Title: PE O-16:0_18:1

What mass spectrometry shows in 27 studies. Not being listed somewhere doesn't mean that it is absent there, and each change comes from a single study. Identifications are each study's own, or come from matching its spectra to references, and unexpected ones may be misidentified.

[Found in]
- MIA PaCa-2 cells (Homo sapiens)  3 studies
- blood plasma (Homo sapiens)  2 studies
- A549 cells (Homo sapiens)  2 studies
- bone marrow-derived macrophages (Mus musculus)  2 studies
- basal ganglia (Mus musculus)  2 studies
- cerebellum (Mus musculus)  2 studies
- cerebral cortex (Mus musculus)  2 studies
- hippocampus (Mus musculus)  2 studies
- hypothalamus (Mus musculus)  2 studies
- medulla (Mus musculus)  2 studies
- midbrain (Mus musculus)  2 studies
- olfactory bulb (Mus musculus)  2 studies
- pons (Mus musculus)  2 studies
- thalamus (Mus musculus)  2 studies
- right ventricle (Ovis aries)  2 studies
- 17CM98 cells (Canis lupus familiaris)  1 study
- Abram cells (Canis lupus familiaris)  1 study
- Angus cells (Canis lupus familiaris)  1 study
- Bliley cells (Canis lupus familiaris)  1 study
- C2 cells (Canis lupus familiaris)  1 study
- CML10C2 cells (Canis lupus familiaris)  1 study
- CML6M cells (Canis lupus familiaris)  1 study
- CMT12 cells (Canis lupus familiaris)  1 study
- CMT27 cells (Canis lupus familiaris)  1 study
- CTAC cells (Canis lupus familiaris)  1 study
- Cindy-HSA cells (Canis lupus familiaris)  1 study
- D17 cells (Canis lupus familiaris)  1 study
- DH82 cells (Canis lupus familiaris)  1 study
- Den-HSA cells (Canis lupus familiaris)  1 study
- Gracie cells (Canis lupus familiaris)  1 study
- HMPOS cells (Canis lupus familiaris)  1 study
- Jones cells (Canis lupus familiaris)  1 study
- Kinsey cells (Canis lupus familiaris)  1 study
- McKinley cells (Canis lupus familiaris)  1 study
- Moresco cells (Canis lupus familiaris)  1 study
- Nike cells (Canis lupus familiaris)  1 study
- OS24 cells (Canis lupus familiaris)  1 study
- OSA8 cells (Canis lupus familiaris)  1 study
- PARKS cells (Canis lupus familiaris)  1 study
- SB cells (Canis lupus familiaris)  1 study
- STSA-1 cells (Canis lupus familiaris)  1 study
- Tyler1 cells (Canis lupus familiaris)  1 study
- Tyler2 cells (Canis lupus familiaris)  1 study
- Yamane cells (Canis lupus familiaris)  1 study
- tongue (Homo sapiens)  1 study
- breast milk (Homo sapiens)  1 study
- subcutaneous adipose tissue (Homo sapiens)  1 study
- visceral adipose tissue (Homo sapiens)  1 study
- A549 cells (Homo sapiens with Rickettsia parkeri)  1 study
- MCF-7 cells (Homo sapiens)  1 study
- T-47D cells (Homo sapiens)  1 study
- PANC-1 cells (Homo sapiens)  1 study
- RCC4 cells (Homo sapiens)  1 study
- brain (Mesocricetus auratus)  1 study
- adrenal gland (Mus musculus)  1 study
- small intestine (Mus musculus)  1 study
- testis (Mus musculus)  1 study
- liver (Mus musculus)  1 study
- lung airways (Mus musculus)  1 study
- bone marrow myeloid cells (Mus musculus)  1 study
- CD8+ T cells (Mus musculus)  1 study
- spleen (Myotis lucifugus)  1 study
- spleen (Myotis lucifugus with Pseudogymnoascus destructans)  1 study
- white adipose tissue (Myotis lucifugus)  1 study

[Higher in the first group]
- TLR2 ligand (48 h) vs untreated [bone marrow-derived macrophages from male C57BL/6J mice]: 3.7× (n=4)
- TLR7 ligand (48 h) vs untreated [bone marrow-derived macrophages from male C57BL/6J mice]: 7.6× (n=4)
- TLR9 ligand (48 h) vs untreated [bone marrow-derived macrophages from male C57BL/6J mice]: 7.5× (n=4)
- TLR2 ligand (24 h) vs untreated [bone marrow-derived macrophages differentiated in culture from C57BL/6J mice]: 1.5× (n=4)
- TLR7 ligand (24 h) vs untreated [bone marrow-derived macrophages differentiated in culture from C57BL/6J mice]: 1.9× (n=4)
- TLR9 ligand (24 h) vs untreated [bone marrow-derived macrophages differentiated in culture from C57BL/6J mice]: 1.7× (n=4)
- TLR2 ligand (48 h) vs untreated [bone marrow-derived macrophages differentiated in culture from C57BL/6J mice]: 4.3× (n=4); this study has 2 more such comparisons
- TLR2 ligand (48 h) vs untreated, wild type [bone marrow-derived macrophages from C57BL/6J mice]: 3.7× (n=4)
- TLR4 ligand (48 h) vs untreated, wild type [bone marrow-derived macrophages from C57BL/6J mice]: 1.7× (n=4)
- TLR2 ligand (48 h) vs untreated, TRIF knockout [bone marrow-derived macrophages from C57BL/6J mice]: 3.3× (n=4)
- TLR3 ligand (48 h) vs untreated, TRIF knockout [bone marrow-derived macrophages from C57BL/6J mice]: 2.9× (n=4)
- TLR4 ligand (48 h) vs untreated, TRIF knockout [bone marrow-derived macrophages from C57BL/6J mice]: 2.9× (n=3)
- TLR2 ligand (48 h) vs untreated [bone marrow-derived macrophages from C57BL/6J mice]: 3.1× (n=4)
- TLR4 ligand (48 h) vs untreated [bone marrow-derived macrophages from C57BL/6J mice]: 1.8× (n=4)
- TLR7 ligand (48 h) vs untreated [bone marrow-derived macrophages from C57BL/6J mice]: 3.8× (n=4)
- TLR9 ligand (48 h) vs untreated [bone marrow-derived macrophages from C57BL/6J mice]: 3.5× (n=4)
- TLR4 ligand (48 h) vs untreated, in MyD88 knockout [bone marrow-derived macrophages from C57BL/6J mice]: 1.8× (n=4)
- TLR4 ligand vs untreated [bone marrow-derived macrophages from C57BL/6J mice, wild-type]: 2.9× (n=4)
- TLR4 ligand plus interferon-gamma vs untreated [bone marrow-derived macrophages from C57BL/6J mice, wild-type]: 2.1× (n=4)
- interferon-gamma vs untreated, in IFNAR knockout cells [bone marrow-derived macrophages from C57BL/6J mice, IFNAR knockout]: 1.7× (n=4)
- TLR4 ligand vs untreated, in IFNAR knockout cells [bone marrow-derived macrophages from C57BL/6J mice, IFNAR knockout]: 2.5× (n=4)
- TLR4 ligand plus interferon-gamma vs untreated, in IFNAR knockout cells [bone marrow-derived macrophages from C57BL/6J mice, IFNAR knockout]: 2.3× (n=4)
- LPS plus IFNγ vs untreated [bone marrow-derived macrophages from mice]: 1.8× (n=4)
- phosphoethanolamine (1 day) vs control medium [activated OT-I CD8+ T cells from mice expanded in culture]: 12× (n=5)
- phosphoethanolamine (3 days) vs control medium [activated OT-I CD8+ T cells from mice expanded in culture]: 6.5× (n=5)
- phosphoethanolamine (5 days) vs control medium [activated OT-I CD8+ T cells from mice expanded in culture]: 11× (n=5)
- chronic 10% CCl4 vs olive oil control [liver of adult male mice]: 1.6× (n=6)
- acute 1% CCl4 vs olive oil control [liver of adult male mice]: 1.8× (n=6)
- acute 5% CCl4 vs olive oil control [liver of adult male mice]: 1.8× (n=6)
- palbociclib (200 nM, 7 days) vs DMSO [human T-47D breast cancer cells]: 1.8× (n=4)

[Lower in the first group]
- TLR3 ligand (24 h) vs untreated [bone marrow-derived macrophages differentiated in culture from C57BL/6J mice]: 2× (n=4)
- TLR3 ligand (48 h) vs untreated [bone marrow-derived macrophages differentiated in culture from C57BL/6J mice]: 1.7× (n=4)
- TLR3 ligand (48 h) vs untreated, wild type [bone marrow-derived macrophages from C57BL/6J mice]: 1.6× (n=3)
- TLR3 ligand vs untreated [bone marrow-derived macrophages from C57BL/6J mice, wild-type]: 1.6× (n=4)
- 3 months after delivery vs at delivery [breast milk of lactating women]: 1.6× (n=44)